# Chlamydomonas reinhardtii CHLRE_07g352800v5 tRNA ligase phosphodiesterase domain-containing protein

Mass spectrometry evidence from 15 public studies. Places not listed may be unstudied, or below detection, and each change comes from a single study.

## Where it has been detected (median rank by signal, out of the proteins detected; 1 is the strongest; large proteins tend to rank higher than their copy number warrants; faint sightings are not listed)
- cultured cells | no. 1100 of 2800 (13 studies, middle half 970 to 1300)

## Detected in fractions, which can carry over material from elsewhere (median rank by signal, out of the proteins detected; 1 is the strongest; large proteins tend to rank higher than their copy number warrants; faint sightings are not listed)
- cultured cells, membranes | no. 420 of 1800 (1 study)

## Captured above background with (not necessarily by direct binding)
- uL5c-HA pull-down vs untagged control, both at 25 °C, in anti-HA pull-downs of plastid ribosomes (uL5c-HA) from Chlamydomonas reinhardtii CC-1690 cells vs anti-HA pull-downs from Chlamydomonas reinhardtii CC-1690 cells without HA-tagged protein: 19x (n=3)
- uL5c-HA pull-down vs untagged control, both after 15 min at 40 °C, in anti-HA pull-downs of plastid ribosomes (uL5c-HA) from Chlamydomonas reinhardtii CC-1690 cells vs anti-HA pull-downs from Chlamydomonas reinhardtii CC-1690 cells without HA-tagged protein: 11x (n=3)